Title: Calcitonin (Calca), Rattus norvegicus

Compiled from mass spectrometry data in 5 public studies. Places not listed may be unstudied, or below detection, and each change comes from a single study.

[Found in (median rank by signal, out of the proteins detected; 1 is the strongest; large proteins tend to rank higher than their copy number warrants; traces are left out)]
amygdala — #50 of 76 (1 study)
spinal dorsal horn — #470 of 1700 (1 study)
spinal cord — #1200 of 3000 (3 studies, 12 to 2300)